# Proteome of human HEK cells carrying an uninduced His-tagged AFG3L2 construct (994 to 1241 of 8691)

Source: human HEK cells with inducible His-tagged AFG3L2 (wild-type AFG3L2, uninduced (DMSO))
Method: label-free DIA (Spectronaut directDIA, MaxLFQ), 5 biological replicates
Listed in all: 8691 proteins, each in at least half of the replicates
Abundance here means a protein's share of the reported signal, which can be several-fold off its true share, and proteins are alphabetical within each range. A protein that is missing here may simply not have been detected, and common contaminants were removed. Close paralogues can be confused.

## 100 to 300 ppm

AAAS
AARS2
ACAD9
ACADSB
ACOT13
ACSL3
ADD3
ALDH1B1
ALDH9A1
ANXA4
AP2B1
AP2M1
AP3D1
APOO
AQR
ARF6
ARL2
ARL2BP
ARL3
ARPC5
ARPC5L
ATP1B1
ATP6V0A1
ATP6V0D1
ATP6V1A
BCLAF1
BMS1
CA2
CAPN2
CAPZA2
CARS1
CAT
CBS
CDC123
CHD1
CHTOP
CIAPIN1
CKAP2
CLPB
CLPTM1
CNDP2
COX7A2
CPD
CSNK2A2
CTNND1
CXADR
CYB5B
CYP51A1
DHX16
DHX37
DIS3
DNAJC2
DNAJC8
DNM1L
DNTTIP2
DPYSL3
DYNC1I2
DYNC1LI1
EBP
EGLN1
EIF2AK2
EIF3I
EIF5A
ELOC
ELP1
EXOC4
EXOSC9
FAM50A
FANCI
FARSB
FDFT1
FH
FIS1
FKBP2
FLOT2
FUBP3
GALNT2
GEMIN5
GGCT
GIGYF2
GLUL
GNA11
GNAS
GNL1
GNL2
GNL3
GNPDA1
GSK3A
H1-10
H1-2
HELLS
IDH2
IKBIP
IMPA1
IMPDH1
IPO9
ITGB1
IVD
KIF1A
KIF2A
KIF4A
KPNA6
LARP4
LARP4B
LAS1L
LIG3
LUC7L
LUC7L3
MAPK1
MDC1
ME1
ME2
MOGS
MRPL12
MRPL22
MRPL45
MRPS22
MRPS26
MRPS7
MTDH
MYDGF
MYO6
NAA10
NANS
NCAPD2
NCAPG
NCBP1
NDUFA10
NDUFV1
NHERF1
NOC3L
NOL11
NOMO2
NRAS
NTPCR
NUCKS1
NUDT4
NUP85
NUP88
P3H1
PAFAH1B1
PAIP1
PAK4
PAPLN
PBK
PDCD10
PEBP1
PELO
PEPD
PHIP
PITRM1
PKN2
PNPT1
POLR1C
POLR2A
PPIL4
PPP1R12A
PPP2R5D
PRP4K
PRPF38A
PSMD4
PSME3
PSMG1
PSPC1
PTPA
PURA
PUS1
PYCR2
RAB14
RAB2A
RAB8A
RAD23B
RALA
RANBP3
RBM15
RBM22
RBM26
RBM4
RFC2
RHEB
RNF40
RPA2
RPRD1A
RRBP1
RRS1
RTF1
RTRAF
S100A10
SAMM50
SARS2
SART1
SCD
SCRIB
SEC11A
SGTA
SHTN1
SKIC3
SLC25A1
SLK
SNX6
SNX9
SRP19
SRPRA
SRPRB
SRSF4
STT3B
STX7
SULT1A1
SUPT4H1
SUPT6H
SURF4
THOC1
TJP1
TM9SF2
TMEM160
TMEM43
TNPO3
TOMM34
TOMM70
TOR1AIP1
TP53
TPD52
TPX2
TUBB6
TXLNA
U2AF1
UBA6
UBAP2L
UBE2E1/UBE2E3/UBE2E2
UBE2O
UBR4
UGDH
UGGT1
UGP2
UMPS
USO1
USP7
UTP14A
UTP3
VMA21
VPS35
WDR12
WDR3
XPO1
YME1L1
ZC3H11A
ZMPSTE24
ZNF598